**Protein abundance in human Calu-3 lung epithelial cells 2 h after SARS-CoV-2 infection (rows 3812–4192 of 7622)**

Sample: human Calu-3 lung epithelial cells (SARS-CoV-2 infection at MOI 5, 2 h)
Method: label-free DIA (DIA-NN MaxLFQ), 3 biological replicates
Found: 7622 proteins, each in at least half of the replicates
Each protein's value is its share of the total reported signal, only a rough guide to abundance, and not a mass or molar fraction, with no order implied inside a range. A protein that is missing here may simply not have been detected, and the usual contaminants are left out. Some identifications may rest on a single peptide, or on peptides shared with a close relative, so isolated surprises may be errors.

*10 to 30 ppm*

| gene | name |
| --- | --- |
| ABHD5 | 1-acylglycerol-3-phosphate O-acyltransferase ABHD5 |
| ABRACL | Costars family protein ABRACL |
| ABT1 | Activator of basal transcription 1 |
| ACAD8 | Isobutyryl-CoA dehydrogenase, mitochondrial |
| ACP2 | Lysosomal acid phosphatase |
| ACYP1 | Acylphosphatase-1 |
| ACYP2 | Acylphosphatase-2 |
| ADGRE5 | Adhesion G protein-coupled receptor E5 |
| AFM | Afamin |
| AFTPH | Aftiphilin |
| AGFG2 | Arf-GAP domain and FG repeat-containing protein 2 |
| AKT1S1 | Proline-rich AKT1 substrate 1 |
| ALDH1L1 | Cytosolic 10-formyltetrahydrofolate dehydrogenase |
| ALDH3B1 | Aldehyde dehydrogenase family 3 member B1 |
| ALG11 | GDP-Man:Man(3)GlcNAc(2)-PP-Dol alpha-1,2-mannosyltransferase |
| ALG6 | Dolichyl pyrophosphate Man9GlcNAc2 alpha-1,3-glucosyltransferase |
| ALKBH5 | RNA demethylase ALKBH5 |
| ANAPC5 | Anaphase-promoting complex subunit 5 |
| ANKEF1 | Ankyrin repeat and EF-hand domain-containing protein 1 |
| ANKRD17 | Ankyrin repeat domain-containing protein 17 |
| ANKRD28 | Serine/threonine-protein phosphatase 6 regulatory ankyrin repeat subunit A |
| ANO10 | Anoctamin-10 |
| AP1S2 | AP complex subunit sigma |
| APOBEC3C | DNA dC->dU-editing enzyme APOBEC-3C |
| ARHGAP35 | Rho GTPase-activating protein 35 |
| ARHGEF28 | Rho guanine nucleotide exchange factor 28 |
| ARMT1 | Damage-control phosphatase ARMT1 |
| ARSB | Arylsulfatase B |
| ASRGL1 | Isoaspartyl peptidase/L-asparaginase |
| ATG7 | Ubiquitin-like modifier-activating enzyme ATG7 |
| ATP4A | Potassium-transporting ATPase alpha chain 1 |
| B4GALT7 | Beta-1,4-galactosyltransferase 7 |
| BAG5 | BAG family molecular chaperone regulator 5 |
| BOLA3 | BolA-like protein 3 |
| BSCL2 | Seipin |
| C15orf40 | UPF0235 protein C15orf40 |
| CAPN5 | Calpain-5 |
| CASP7 | Caspase-7 |
| CCDC51 | Mitochondrial potassium channel |
| CCDC80 | Coiled-coil domain-containing protein 80 |
| CDK12 | Cyclin-dependent kinase 12 |
| CETN2 | Centrin-2 |
| CFL2 | Cofilin-2 |
| CHMP4C | Charged multivesicular body protein 4c |
| CHMP6 | Charged multivesicular body protein 6 |
| CHST4 | Carbohydrate sulfotransferase 4 |
| CIROP | Ciliated left-right organizer metallopeptidase |
| CKB | Creatine kinase B-type |
| CLASP2 | CLIP-associating protein 2 |
| CLCN7 | H(+)/Cl(-) exchange transporter 7 |
| CLU | Clusterin |
| CMSS1 | Protein CMSS1 |
| CMTM6 | CKLF-like MARVEL transmembrane domain-containing protein 6 |
| COG4 | Conserved oligomeric Golgi complex subunit 4 |
| COG8 | Conserved oligomeric Golgi complex subunit 8 |
| COL18A1 | Collagen alpha-1(XVIII) chain |
| COL6A1 | Collagen alpha-1(VI) chain |
| COMMD3 | COMM domain-containing protein 3 |
| COQ6 | Ubiquinone biosynthesis monooxygenase COQ6, mitochondrial |
| COX14 | Cytochrome c oxidase assembly protein COX14 |
| CRNKL1 | Crooked neck-like protein 1 |
| CRTAP | Cartilage-associated protein |
| CSN3 | Kappa-casein |
| CSTF2T | Cleavage stimulation factor subunit 2 tau variant |
| CTDNEP1 | CTD nuclear envelope phosphatase 1 |
| CTU2 | Cytoplasmic tRNA 2-thiolation protein 2 |
| CWC22 | Pre-mRNA-splicing factor CWC22 homolog |
| CWC27 | Spliceosome-associated protein CWC27 homolog |
| CYP27A1 | Sterol 26-hydroxylase, mitochondrial |
| DACT1 | Dapper homolog 1 |
| DCAF6 | DDB1- and CUL4-associated factor 6 |
| DCBLD2 | Discoidin, CUB and LCCL domain-containing protein 2 |
| DCTD | Deoxycytidylate deaminase |
| DCTN5 | Dynactin subunit 5 |
| DDX10 | Probable ATP-dependent RNA helicase DDX10 |
| DDX19A | ATP-dependent RNA helicase DDX19A |
| DDX55 | ATP-dependent RNA helicase DDX55 |
| DEGS1 | Sphingolipid delta(4)-desaturase DES1 |
| DESI1 | Desumoylating isopeptidase 1 |
| DIPK2A | Divergent protein kinase domain 2A |
| DNAAF10 | Dynein axonemal assembly factor 10 |
| DNAJB2 | DnaJ homolog subfamily B member 2 |
| DNAJB6 | DnaJ homolog subfamily B member 6 |
| DOHH | Deoxyhypusine hydroxylase |
| DPCD | Protein DPCD |
| ECE1 | Endothelin-converting enzyme 1 |
| EHBP1L1 | EH domain-binding protein 1-like protein 1 |
| EIF4G3 | Eukaryotic translation initiation factor 4 gamma 3 |
| ELP1 | Elongator complex protein 1 |
| EP400 | E1A-binding protein p400 |
| EPAS1 | Endothelial PAS domain-containing protein 1 |
| EPS8L3 | Epidermal growth factor receptor kinase substrate 8-like protein 3 |
| ERC1 | ELKS/Rab6-interacting/CAST family member 1 |
| EREG | Proepiregulin |
| ERI1 | 3'-5' exoribonuclease 1 |
| EXOSC5 | Exosome complex component RRP46 |
| EXOSC9 | Exosome complex component RRP45 |
| FAM177A1 | Protein FAM177A1 |
| FANCI | Fanconi anemia group I protein |
| FBP1 | Fructose-1,6-bisphosphatase 1 |
| FBXL20 | F-box/LRR-repeat protein 20 |
| FECH | Ferrochelatase, mitochondrial |
| FERMT1 | Fermitin family homolog 1 |
| FN3K | Fructosamine-3-kinase |
| FTSJ1 | tRNA (cytidine(32)/guanosine(34)-2'-O)-methyltransferase |
| FYCO1 | FYVE and coiled-coil domain-containing protein 1 |
| FYTTD1 | UAP56-interacting factor |
| GABPA | GA-binding protein alpha chain |
| GALC | Galactocerebrosidase |
| GALNT14 | Polypeptide N-acetylgalactosaminyltransferase 14 |
| GATC | Glutamyl-tRNA(Gln) amidotransferase subunit C, mitochondrial |
| GCC2 | GRIP and coiled-coil domain-containing protein 2 |
| GFAP | Glial fibrillary acidic protein |
| GGPS1 | Geranylgeranyl pyrophosphate synthase |
| GM2A | Ganglioside GM2 activator |
| GPATCH4 | G patch domain-containing protein 4 |
| GRAMD1A | Protein Aster-A |
| GSK3B | Glycogen synthase kinase-3 beta |
| GTPBP6 | Putative GTP-binding protein 6 |
| HDHD2 | Haloacid dehalogenase-like hydrolase domain-containing protein 2 |
| HECTD1 | E3 ubiquitin-protein ligase HECTD1 |
| HIP1 | Huntingtin-interacting protein 1 |
| HMCES | Abasic site processing protein HMCES |
| HMG20A | High mobility group protein 20A |
| HMGN1 | Non-histone chromosomal protein HMG-14 |
| HRAS | GTPase HRas |
| HSDL1 | Inactive hydroxysteroid dehydrogenase-like protein 1 |
| IFIH1 | Interferon-induced helicase C domain-containing protein 1 |
| IFIT5 | Interferon-induced protein with tetratricopeptide repeats 5 |
| IGFBP2 | Insulin-like growth factor-binding protein 2 |
| IKBKG | NF-kappa-B essential modulator |
| INAVA | Innate immunity activator protein |
| IQGAP2 | Ras GTPase-activating-like protein IQGAP2 |
| ITCH | E3 ubiquitin-protein ligase Itchy homolog |
| ITM2B | Integral membrane protein 2B |
| ITPA | Inosine triphosphate pyrophosphatase |
| KAT8 | Histone acetyltransferase KAT8 |
| KCTD10 | BTB/POZ domain-containing adapter for CUL3-mediated RhoA degradation protein 3 |
| KGD4 | Alpha-ketoglutarate dehydrogenase component 4 |
| LAMTOR3 | Ragulator complex protein LAMTOR3 |
| LHPP | Phospholysine phosphohistidine inorganic pyrophosphate phosphatase |
| LIG3 | DNA ligase 3 |
| LLGL1 | Lethal(2) giant larvae protein homolog 1 |
| LONP2 | Lon protease homolog 2, peroxisomal |
| LOX | Protein-lysine 6-oxidase |
| LOXHD1 | Lipoxygenase homology domain-containing protein 1 |
| LPCAT3 | Lysophospholipid acyltransferase 5 |
| LRRC1 | Leucine-rich repeat-containing protein 1 |
| LRWD1 | Leucine-rich repeat and WD repeat-containing protein 1 |
| LTBP4 | Latent-transforming growth factor beta-binding protein 4 |
| LUC7L | Putative RNA-binding protein Luc7-like 1 |
| LUM | Lumican |
| LYSMD2 | LysM and putative peptidoglycan-binding domain-containing protein 2 |
| MAEA | E3 ubiquitin-protein transferase MAEA |
| MAN1A1 | Mannosyl-oligosaccharide 1,2-alpha-mannosidase IA |
| MAN1B1 | Endoplasmic reticulum mannosyl-oligosaccharide 1,2-alpha-mannosidase |
| MAN2B1 | Lysosomal alpha-mannosidase |
| MAP2 | Microtubule-associated protein 2 |
| MAP2K4 | Dual specificity mitogen-activated protein kinase kinase 4 |
| MAP4K5 | Mitogen-activated protein kinase kinase kinase kinase 5 |
| MARK2 | Serine/threonine-protein kinase MARK2 |
| MARS2 | Methionine--tRNA ligase, mitochondrial |
| MCAM | Cell surface glycoprotein MUC18 |
| MED20 | Mediator of RNA polymerase II transcription subunit 20 |
| MED25 | Mediator of RNA polymerase II transcription subunit 25 |
| METTL15 | 12S rRNA N(4)-cytidine methyltransferase METTL15 |
| METTL26 | Methyltransferase-like 26 |
| MFN1 | Mitofusin-1 |
| MIOS | GATOR2 complex protein MIOS |
| MLF2 | Myeloid leukemia factor 2 |
| MLPH | Melanophilin |
| MMGT1 | ER membrane protein complex subunit 5 |
| MMS19 | MMS19 nucleotide excision repair protein homolog |
| MOCOS | Molybdenum cofactor sulfurase |
| MOCS2 | Molybdopterin synthase sulfur carrier subunit |
| MON2 | Protein MON2 homolog |
| MRM3 | rRNA methyltransferase 3, mitochondrial |
| MROH1 | Maestro heat-like repeat-containing protein family member 1 |
| MRPL10 | Large ribosomal subunit protein uL10m |
| MRPL14 | Large ribosomal subunit protein uL14m |
| MRPL27 | Large ribosomal subunit protein bL27m |
| MRPL53 | Large ribosomal subunit protein mL53 |
| MRPS12 | Small ribosomal subunit protein uS12m |
| MRTFB | Myocardin-related transcription factor B |
| MSL1 | Male-specific lethal 1 homolog |
| MSRA | Mitochondrial peptide methionine sulfoxide reductase |
| MT-ND4 | NADH-ubiquinone oxidoreductase chain 4 |
| MT-ND5 | NADH-ubiquinone oxidoreductase chain 5 |
| MTA1 | Metastasis-associated protein MTA1 |
| MTG1 | Mitochondrial ribosome-associated GTPase 1 |
| MTOR | Serine/threonine-protein kinase mTOR |
| NAA20 | N-alpha-acetyltransferase 20 |
| NACC1 | Nucleus accumbens-associated protein 1 |
| NADK2 | NAD kinase 2, mitochondrial |
| NBN | Nibrin |
| NCAPD2 | Condensin complex subunit 1 |
| NCAPG | Condensin complex subunit 3 |
| NCDN | Neurochondrin |
| NDUFA7 | NADH dehydrogenase [ubiquinone] 1 alpha subcomplex subunit 7 |
| NDUFB1 | NADH dehydrogenase [ubiquinone] 1 beta subcomplex subunit 1 |
| NFATC2IP | NFATC2-interacting protein |
| NFKB1 | Nuclear factor NF-kappa-B p105 subunit |
| NME7 | Nucleoside diphosphate kinase homolog 7 |
| NOL3 | Nucleolar protein 3 |
| NPC1L1 | NPC1-like intracellular cholesterol transporter 1 |
| NR2C2AP | Nuclear receptor 2C2-associated protein |
| NR2F6 | Nuclear receptor subfamily 2 group F member 6 |
| NR3C1 | Glucocorticoid receptor |
| NRBF2 | Nuclear receptor-binding factor 2 |
| NUCKS1 | Nuclear ubiquitous casein and cyclin-dependent kinase substrate 1 |
| NUDT12 | NAD-capped RNA hydrolase NUDT12 |
| OBSL1 | Obscurin-like protein 1 |
| ORC2 | Origin recognition complex subunit 2 |
| ORC4 | Origin recognition complex subunit 4 |
| OSBPL1A | Oxysterol-binding protein-related protein 1 |
| PACSIN3 | Protein kinase C and casein kinase substrate in neurons protein 3 |
| PALLD | Palladin |
| PALS1 | Protein PALS1 |
| PARP12 | Protein mono-ADP-ribosyltransferase PARP12 |
| PARVA | Alpha-parvin |
| PCCB | Propionyl-CoA carboxylase beta chain, mitochondrial |
| PDE5A | cGMP-specific 3',5'-cyclic phosphodiesterase |
| PDK1 | [Pyruvate dehydrogenase (acetyl-transferring)] kinase isozyme 1, mitochondrial |
| PDK3 | [Pyruvate dehydrogenase (acetyl-transferring)] kinase isozyme 3, mitochondrial |
| PDRG1 | p53 and DNA damage-regulated protein 1 |
| PELO | Protein pelota homolog |
| PGM2L1 | Glucose 1,6-bisphosphate synthase |
| PIH1D1 | PIH1 domain-containing protein 1 |
| PIK3R1 | Phosphatidylinositol 3-kinase regulatory subunit alpha |
| PIP4K2B | Phosphatidylinositol 5-phosphate 4-kinase type-2 beta |
| PLBD1 | Phospholipase B-like 1 |
| PLCB3 | 1-phosphatidylinositol 4,5-bisphosphate phosphodiesterase beta-3 |
| PLCG1 | 1-phosphatidylinositol 4,5-bisphosphate phosphodiesterase gamma-1 |
| PLEKHA2 | Pleckstrin homology domain-containing family A member 2 |
| PLEKHA7 | Pleckstrin homology domain-containing family A member 7 |
| PLK1 | Serine/threonine-protein kinase PLK1 |
| PLLP | Plasmolipin |
| PLPP2 | Phospholipid phosphatase 2 |
| POLR2G | DNA-directed RNA polymerase II subunit RPB7 |
| POLR2I | DNA-directed RNA polymerase II subunit RPB9 |
| POLR3A | DNA-directed RNA polymerase III subunit RPC1 |
| POLR3B | DNA-directed RNA polymerase III subunit RPC2 |
| POP1 | Ribonucleases P/MRP protein subunit POP1 |
| PPHLN1 | Periphilin-1 |
| PPP1R10 | Serine/threonine-protein phosphatase 1 regulatory subunit 10 |
| PPP1R11 | E3 ubiquitin-protein ligase PPP1R11 |
| PPP4R3A | Serine/threonine-protein phosphatase 4 regulatory subunit 3A |
| PRKCD | Protein kinase C delta type |
| PRORP | Mitochondrial ribonuclease P catalytic subunit |
| PRP4K | Serine/threonine-protein kinase PRP4 homolog |
| PRSS1 | Serine protease 1 |
| PRUNE1 | Exopolyphosphatase PRUNE1 |
| PTGS2 | Prostaglandin G/H synthase 2 |
| PTPN12 | Tyrosine-protein phosphatase non-receptor type 12 |
| QTRT2 | Queuine tRNA-ribosyltransferase accessory subunit 2 |
| RALB | Ras-related protein Ral-B |
| RALGAPB | Ral GTPase-activating protein subunit beta |
| RANBP10 | Ran-binding protein 10 |
| RASA2 | Ras GTPase-activating protein 2 |
| RASAL1 | RasGAP-activating-like protein 1 |
| RASGEF1B | Ras-GEF domain-containing family member 1B |
| RBM33 | RNA-binding protein 33 |
| RBM34 | RNA-binding protein 34 |
| RBM4 | RNA-binding protein 4 |
| RCC1L | RCC1-like G exchanging factor-like protein |
| RCOR3 | REST corepressor 3 |
| REPS2 | RalBP1-associated Eps domain-containing protein 2 |
| RHBDD2 | Rhomboid domain-containing protein 2 |
| RHOT1 | Mitochondrial Rho GTPase 1 |
| RIMOC1 | RAB7A-interacting MON1-CCZ1 complex subunit 1 |
| RING1 | E3 ubiquitin-protein ligase RING1 |
| RNF113A | E3 ubiquitin-protein ligase RNF113A |
| RNF220 | E3 ubiquitin-protein ligase RNF220 |
| RPP38 | Ribonuclease P protein subunit p38 |
| RPS29 | Small ribosomal subunit protein uS14 |
| RPTOR | Regulatory-associated protein of mTOR |
| RSF1 | Remodeling and spacing factor 1 |
| RTL8C | Retrotransposon Gag-like protein 8C |
| SCAF1 | Splicing factor, arginine/serine-rich 19 |
| SCRN2 | Secernin-2 |
| SDAD1 | Protein SDA1 homolog |
| SDHC | Succinate dehydrogenase cytochrome b560 subunit, mitochondrial |
| SELENOH | Selenoprotein H |
| SENP3 | Sentrin-specific protease 3 |
| SERF2 | Small EDRK-rich factor 2 |
| SH3BP4 | SH3 domain-binding protein 4 |
| SHARPIN | Sharpin |
| SHC1 | SHC-transforming protein 1 |
| SIRT1 | NAD-dependent protein deacetylase sirtuin-1 |
| SLC16A1 | Monocarboxylate transporter 1 |
| SLC1A1 | Excitatory amino acid transporter 3 |
| SLC27A1 | Long-chain fatty acid transport protein 1 |
| SLC27A2 | Long-chain fatty acid transport protein 2 |
| SLC4A1AP | Kanadaptin |
| SLC4A2 | Anion exchange protein 2 |
| SLMAP | Sarcolemmal membrane-associated protein |
| SMAD5 | Mothers against decapentaplegic homolog 5 |
| SMG8 | Nonsense-mediated mRNA decay factor SMG8 |
| SNTB2 | Beta-2-syntrophin |
| SNUPN | Snurportin-1 |
| SNX17 | Sorting nexin-17 |
| SP100 | Nuclear autoantigen Sp-100 |
| SP9 | Transcription factor Sp9 |
| SPAG7 | Sperm-associated antigen 7 |
| SPEN | Msx2-interacting protein |
| SPINK1 | Serine protease inhibitor Kazal-type 1 |
| SPNS1 | Protein spinster homolog 1 |
| SRFBP1 | Serum response factor-binding protein 1 |
| ST14 | Suppressor of tumorigenicity 14 protein |
| ST3GAL1 | CMP-N-acetylneuraminate-beta-galactosamide-alpha-2,3-sialyltransferase 1 |
| STAG1 | Cohesin subunit SA-1 |
| STAM2 | Signal transducing adapter molecule 2 |
| STK10 | Serine/threonine-protein kinase 10 |
| STK3 | Serine/threonine-protein kinase 3 |
| STRN3 | Striatin-3 |
| STS | Steryl-sulfatase |
| SUGP1 | SURP and G-patch domain-containing protein 1 |
| SUN2 | SUN domain-containing protein 2 |
| SYTL1 | Synaptotagmin-like protein 1 |
| TAOK3 | Serine/threonine-protein kinase TAO3 |
| TAPBPL | Tapasin-related protein |
| TBK1 | Serine/threonine-protein kinase TBK1 |
| TDRKH | Tudor and KH domain-containing protein |
| TERF2IP | Telomeric repeat-binding factor 2-interacting protein 1 |
| TFB1M | Dimethyladenosine transferase 1, mitochondrial |
| TFIP11 | Tuftelin-interacting protein 11 |
| THNSL1 | Threonine synthase-like 1 |
| THUMPD3 | tRNA (guanine(6)-N(2))-methyltransferase THUMP3 |
| TIMM22 | Mitochondrial import inner membrane translocase subunit Tim22 |
| TINAGL1 | Tubulointerstitial nephritis antigen-like |
| TK2 | Thymidine kinase 2, mitochondrial |
| TLE1 | Transducin-like enhancer protein 1 |
| TMEM11 | Transmembrane protein 11, mitochondrial |
| TMEM238 | Transmembrane protein 238 |
| TMEM63B | Mechanosensitive cation channel TMEM63B |
| TMEM87B | Transmembrane protein 87B |
| TMUB1 | Transmembrane and ubiquitin-like domain-containing protein 1 |
| TMX4 | Thioredoxin-related transmembrane protein 4 |
| TNFAIP2 | Tumor necrosis factor alpha-induced protein 2 |
| TOR1A | Torsin-1A |
| TPPP3 | Tubulin polymerization-promoting protein family member 3 |
| TRAF6 | TNF receptor-associated factor 6 |
| TRAPPC13 | Trafficking protein particle complex subunit 13 |
| TRIM11 | E3 ubiquitin-protein ligase TRIM11 |
| TRIM21 | E3 ubiquitin-protein ligase TRIM21 |
| TRMT1 | tRNA (guanine(26)-N(2))-dimethyltransferase |
| TRMT1L | tRNA (guanine(27)-N(2))-dimethyltransferase |
| TRMT2A | tRNA (uracil-5-)-methyltransferase homolog A |
| TRMT61A | tRNA (adenine(58)-N(1))-methyltransferase catalytic subunit TRMT61A |
| TSPAN6 | Tetraspanin-6 |
| TSPYL1 | Testis-specific Y-encoded-like protein 1 |
| TTC19 | Tetratricopeptide repeat protein 19, mitochondrial |
| TTC27 | Tetratricopeptide repeat protein 27 |
| TUBA8 | Tubulin alpha-8 chain |
| TUBB1 | Tubulin beta-1 chain |
| TXN2 | Thioredoxin, mitochondrial |
| TXNDC15 | Thioredoxin domain-containing protein 15 |
| UBE3A | Ubiquitin-protein ligase E3A |
| UBR1 | E3 ubiquitin-protein ligase UBR1 |
| URB2 | Unhealthy ribosome biogenesis protein 2 homolog |
| UXT | Protein UXT |
| VILL | Villin-like protein |
| VNN2 | Pantetheine hydrolase VNN2 |
| VPS16 | Vacuolar protein sorting-associated protein 16 homolog |
| VPS18 | Vacuolar protein sorting-associated protein 18 homolog |
| VPS33A | Vacuolar protein sorting-associated protein 33A |
| VPS33B | Vacuolar protein sorting-associated protein 33B |
| VPS37A | Vacuolar protein sorting-associated protein 37A |
| VPS72 | Vacuolar protein sorting-associated protein 72 homolog |
| VTI1A | Vesicle transport through interaction with t-SNAREs homolog 1A |
| WDR37 | WD repeat-containing protein 37 |
| WDR4 | tRNA (guanine-N(7)-)-methyltransferase non-catalytic subunit WDR4 |
| WDR48 | WD repeat-containing protein 48 |
| WDR70 | WD repeat-containing protein 70 |
| XIAP | E3 ubiquitin-protein ligase XIAP |
| YIF1B | Protein YIF1B |
| YTHDC2 | 3'-5' RNA helicase YTHDC2 |
| ZBTB10 | Zinc finger and BTB domain-containing protein 10 |
| ZMYM2 | Zinc finger MYM-type protein 2 |
| ZNF683 | Tissue-resident T-cell transcription regulator protein ZNF683 |
| ZWILCH | Protein zwilch homolog |